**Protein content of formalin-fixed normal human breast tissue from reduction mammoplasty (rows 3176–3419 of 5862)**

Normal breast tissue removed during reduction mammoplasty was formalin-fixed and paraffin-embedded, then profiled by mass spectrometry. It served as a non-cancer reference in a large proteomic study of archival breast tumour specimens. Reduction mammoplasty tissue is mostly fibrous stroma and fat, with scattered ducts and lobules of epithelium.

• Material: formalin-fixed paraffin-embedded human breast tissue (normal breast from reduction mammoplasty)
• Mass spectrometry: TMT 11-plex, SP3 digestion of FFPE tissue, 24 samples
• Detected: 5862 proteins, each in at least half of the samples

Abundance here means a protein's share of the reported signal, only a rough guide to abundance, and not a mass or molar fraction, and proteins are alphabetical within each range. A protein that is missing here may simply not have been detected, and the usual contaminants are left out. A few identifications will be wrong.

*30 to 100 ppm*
symbol,protein_name
ALOX5,Polyunsaturated fatty acid 5-lipoxygenase
ANK1,Ankyrin-1
APOOL,MICOS complex subunit MIC27
ARL1,ADP-ribosylation factor-like protein 1
ATP2A3,Sarcoplasmic/endoplasmic reticulum calcium ATPase 3
ATP5MF,"ATP synthase F(0) complex subunit f, mitochondrial"
BCCIP,BRCA2 and CDKN1A-interacting protein
BCKDHB,"2-oxoisovalerate dehydrogenase subunit beta, mitochondrial"
BRCA2,Breast cancer type 2 susceptibility protein
C11orf54,Ester hydrolase C11orf54
CAMK2G,Calcium/calmodulin-dependent protein kinase type II subunit gamma
CCDC12,Coiled-coil domain-containing protein 12
CDC42EP4,Cdc42 effector protein 4
CENPB,Major centromere autoantigen B
CISD2,CDGSH iron-sulfur domain-containing protein 2
COG4,Conserved oligomeric Golgi complex subunit 4
COG5,Conserved oligomeric Golgi complex subunit 5
COPZ1,Coatomer subunit zeta-1
CSNK2A2,Casein kinase II subunit alpha'
DUSP23,Dual specificity protein phosphatase 23
EXOSC3,Exosome complex component RRP40
FAP,Prolyl endopeptidase FAP
FBXO2,F-box only protein 2
GEMIN4,Gem-associated protein 4
GGT1,Glutathione hydrolase 1 proenzyme
GOPC,Golgi-associated PDZ and coiled-coil motif-containing protein
GRWD1,Glutamate-rich WD repeat-containing protein 1
GZMK,Granzyme K
HMGA2,High mobility group protein HMGI-C
ITGAM,Integrin alpha-M
LAG3,Lymphocyte activation gene 3 protein
LNPEP,Leucyl-cystinyl aminopeptidase
MDN1,Midasin
MED1,Mediator of RNA polymerase II transcription subunit 1
MORC2,ATPase MORC2
MORF4L2,Mortality factor 4-like protein 2
MTX1,Metaxin-1
MYCBP2,E3 ubiquitin-protein ligase MYCBP2
NAXD,ATP-dependent (S)-NAD(P)H-hydrate dehydratase
NDUFS8,"NADH dehydrogenase [ubiquinone] iron-sulfur protein 8, mitochondrial"
NEK7,Serine/threonine-protein kinase Nek7
NFIX,Nuclear factor 1 X-type
NOL6,Nucleolar protein 6
NPM3,Nucleoplasmin-3
NUP50,Nuclear pore complex protein Nup50
PCF11,Pre-mRNA cleavage complex 2 protein Pcf11
PDCD10,Programmed cell death protein 10
PDLIM3,PDZ and LIM domain protein 3
PEF1,Peflin
PHF3,PHD finger protein 3
PLEKHA5,Pleckstrin homology domain-containing family A member 5
PLEKHA6,Pleckstrin homology domain-containing family A member 6
PNPO,Pyridoxine-5'-phosphate oxidase
PPIL3,Peptidyl-prolyl cis-trans isomerase-like 3
PPP1R2,Protein phosphatase inhibitor 2
PSMF1,Proteasome inhibitor PI31 subunit
RAB25,Ras-related protein Rab-25
SCLY,Selenocysteine lyase
SFSWAP,"Splicing factor, suppressor of white-apricot homolog"
SHC1,SHC-transforming protein 1
SIPA1,Signal-induced proliferation-associated protein 1
SKIC8,Superkiller complex protein 8
SNTB1,Beta-1-syntrophin
SPRYD4,SPRY domain-containing protein 4
SRC,Proto-oncogene tyrosine-protein kinase Src
STK24,Serine/threonine-protein kinase 24
TRIM21,E3 ubiquitin-protein ligase TRIM21
UBE2C,Ubiquitin-conjugating enzyme E2 C
VPS33B,Vacuolar protein sorting-associated protein 33B
VPS4A,Vacuolar protein sorting-associated protein 4A
WDR26,WD repeat-containing protein 26
ZW10,Centromere/kinetochore protein zw10 homolog

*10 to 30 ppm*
gene,protein
AAMDC,Mth938 domain-containing protein
ABHD16A,Phosphatidylserine lipase ABHD16A
ABRAXAS2,BRISC complex subunit Abraxas 2
AGR3,Anterior gradient protein 3
AKAP17A,A-kinase anchor protein 17A
AKAP8,A-kinase anchor protein 8
ALOX5AP,Arachidonate 5-lipoxygenase-activating protein
APOL1,Apolipoprotein L1
ARIH1,E3 ubiquitin-protein ligase ARIH1
ARMCX3,Armadillo repeat-containing X-linked protein 3
ATAD1,Outer mitochondrial transmembrane helix translocase
ATL2,Atlastin-2
ATP2B1,Plasma membrane calcium-transporting ATPase 1
BIN2,Bridging integrator 2
C2CD5,C2 domain-containing protein 5
CACNA2D1,Voltage-dependent calcium channel subunit alpha-2/delta-1
CD274,Programmed cell death 1 ligand 1
CDC20,Cell division cycle protein 20 homolog
CDC27,Cell division cycle protein 27 homolog
CDKN2B,Cyclin-dependent kinase 4 inhibitor B
CETN2,Centrin-2
CHD1L,Chromodomain-helicase-DNA-binding protein 1-like
CMSS1,Protein CMSS1
COA3,"Cytochrome c oxidase assembly factor 3 homolog, mitochondrial"
COX7A2,"Cytochrome c oxidase subunit 7A2, mitochondrial"
CTBP1,C-terminal-binding protein 1
CTSA,Lysosomal protective protein
CYP27A1,"Sterol 26-hydroxylase, mitochondrial"
DGKA,Diacylglycerol kinase alpha
DNAJC1,DnaJ homolog subfamily C member 1
DOP1B,Protein DOP1B
DYSF,Dysferlin
EHMT2,Histone-lysine N-methyltransferase EHMT2
EIF1,Eukaryotic translation initiation factor 1
EIPR1,EARP and GARP complex-interacting protein 1
ENOPH1,Enolase-phosphatase E1
ENY2,Transcription and mRNA export factor ENY2
ERI3,ERI1 exoribonuclease 3
EXOC6B,Exocyst complex component 6B
EXOSC1,Exosome complex component CSL4
EXOSC7,Exosome complex component RRP42
FABP1,"Fatty acid-binding protein, liver"
FAM162A,Protein FAM162A
FNDC3A,Fibronectin type-III domain-containing protein 3A
FOS,Protein c-Fos
FSTL1,Follistatin-related protein 1
FTO,Alpha-ketoglutarate-dependent dioxygenase FTO
GATM,"Glycine amidinotransferase, mitochondrial"
GCLM,Glutamate--cysteine ligase regulatory subunit
GIT2,ARF GTPase-activating protein GIT2
GLRX,Glutaredoxin-1
GNG5,Guanine nucleotide-binding protein G(I)/G(S)/G(O) subunit gamma-5
GOLGA5,Golgin subfamily A member 5
GSDMD,Gasdermin-D
GSTM2,Glutathione S-transferase Mu 2
GTF2B,Transcription initiation factor IIB
HAVCR2,Hepatitis A virus cellular receptor 2
HDHD3,Haloacid dehalogenase-like hydrolase domain-containing protein 3
HEXIM1,Protein HEXIM1
HID1,Protein HID1
HPGD,15-hydroxyprostaglandin dehydrogenase [NAD(+)]
IGHV3-73,Immunoglobulin heavy variable 3-73
IRGQ,Immunity-related GTPase family Q protein
ISY1,Pre-mRNA-splicing factor ISY1 homolog
ITGB5,Integrin beta-5
KDR,Vascular endothelial growth factor receptor 2
KIF4A,Chromosome-associated kinesin KIF4A
LPCAT1,Lysophosphatidylcholine acyltransferase 1
LRATD2,Protein LRATD2
LUC7L,Putative RNA-binding protein Luc7-like 1
MAIP1,"m-AAA protease-interacting protein 1, mitochondrial"
MAPK14,Mitogen-activated protein kinase 14
MAPRE3,Microtubule-associated protein RP/EB family member 3
MCMBP,Mini-chromosome maintenance complex-binding protein
METTL3,N(6)-adenosine-methyltransferase catalytic subunit METTL3
MIDEAS,Mitotic deacetylase-associated SANT domain protein
MPP1,55 kDa erythrocyte membrane protein
MRPL4,Large ribosomal subunit protein uL4m
MRPL41,Large ribosomal subunit protein mL41
MRPL46,Large ribosomal subunit protein mL46
MRPS18A,Large ribosomal subunit protein mL66
MTCH1,Mitochondrial carrier homolog 1
MYL9,Myosin regulatory light polypeptide 9
NDUFS4,"NADH dehydrogenase [ubiquinone] iron-sulfur protein 4, mitochondrial"
NELFCD,Negative elongation factor C/D
NMD3,60S ribosomal export protein NMD3
NMI,N-myc-interactor
NOP14,Nucleolar protein 14
NUDCD2,NudC domain-containing protein 2
NUP37,Nucleoporin Nup37
NXN,Nucleoredoxin
OGT,UDP-N-acetylglucosamine--peptide N-acetylglucosaminyltransferase 110 kDa subunit
ORC6,Origin recognition complex subunit 6
OSBPL9,Oxysterol-binding protein-related protein 9
OSGEP,tRNA N6-adenosine threonylcarbamoyltransferase
OTULIN,Ubiquitin thioesterase otulin
OXR1,Oxidation resistance protein 1
PALS2,Protein PALS2
PAM16,Mitochondrial import inner membrane translocase subunit TIM16
PANK4,4'-phosphopantetheine phosphatase
PARP10,Protein mono-ADP-ribosyltransferase PARP10
PARP12,Protein mono-ADP-ribosyltransferase PARP12
PARP14,Protein mono-ADP-ribosyltransferase PARP14
PCID2,PCI domain-containing protein 2
PDLIM2,PDZ and LIM domain protein 2
PDXP,Chronophin
PHLDB1,Pleckstrin homology-like domain family B member 1
PIK3C3,Phosphatidylinositol 3-kinase catalytic subunit type 3
PKN1,Serine/threonine-protein kinase N1
PLA2G2A,"Phospholipase A2, membrane associated"
PLBD2,Putative phospholipase B-like 2
PLP2,Proteolipid protein 2
PLXDC2,Plexin domain-containing protein 2
POLR2C,DNA-directed RNA polymerase II subunit RPB3
POTEF,POTE ankyrin domain family member F
PPIL2,RING-type E3 ubiquitin-protein ligase PPIL2
PPM1B,Protein phosphatase 1B
PRKRIP1,PRKR-interacting protein 1
PRPSAP2,Phosphoribosyl pyrophosphate synthase-associated protein 2
PSMG1,Proteasome assembly chaperone 1
QRICH1,Transcriptional regulator QRICH1
RAB22A,Ras-related protein Rab-22A
RAB27B,Ras-related protein Rab-27B
RAB31,Ras-related protein Rab-31
RAB34,Ras-related protein Rab-34
RAB43,Ras-related protein Rab-43
RAPH1,Ras-associated and pleckstrin homology domains-containing protein 1
RASA1,Ras GTPase-activating protein 1
RBM15B,Putative RNA-binding protein 15B
RBM6,RNA-binding protein 6
REXO2,"Oligoribonuclease, mitochondrial"
RFC3,Replication factor C subunit 3
RHOC,Rho-related GTP-binding protein RhoC
RNASET2,Ribonuclease T2
RNF114,E3 ubiquitin-protein ligase RNF114
RPL22L1,Ribosomal protein eL22-like
RPLP1,Large ribosomal subunit protein P1
RUSF1,RUS family member 1
SGSH,N-sulphoglucosamine sulphohydrolase
SLC25A4,ADP/ATP translocase 1
SLC39A6,Zinc transporter ZIP6
SMAD3,Mothers against decapentaplegic homolog 3
SNRPF,Small nuclear ribonucleoprotein F
SNX17,Sorting nexin-17
SPEN,Msx2-interacting protein
SPINT2,Kunitz-type protease inhibitor 2
STAMBP,STAM-binding protein
STAU2,Double-stranded RNA-binding protein Staufen homolog 2
STRIP1,Striatin-interacting protein 1
SUMO3,Small ubiquitin-related modifier 3
TGFB1I1,Transforming growth factor beta-1-induced transcript 1 protein
TMCO1,Calcium load-activated calcium channel
TMEM119,Transmembrane protein 119
TMEM263,Transmembrane protein 263
TRIP13,Pachytene checkpoint protein 2 homolog
TUBGCP2,Gamma-tubulin complex component 2
UBA5,Ubiquitin-like modifier-activating enzyme 5
UBFD1,Ubiquitin domain-containing protein UBFD1
UBR7,Putative E3 ubiquitin-protein ligase UBR7
UCHL3,Ubiquitin carboxyl-terminal hydrolase isozyme L3
UROD,Uroporphyrinogen decarboxylase
VAV1,Proto-oncogene vav
VPS11,Vacuolar protein sorting-associated protein 11 homolog
VPS18,Vacuolar protein sorting-associated protein 18 homolog
VPS33A,Vacuolar protein sorting-associated protein 33A
VWA8,von Willebrand factor A domain-containing protein 8
WDR74,WD repeat-containing protein 74
WDR91,WD repeat-containing protein 91
WIZ,Protein Wiz
YAP1,Transcriptional coactivator YAP1
YTHDF2,YTH domain-containing family protein 2
ZNF622,Cytoplasmic 60S subunit biogenesis factor ZNF622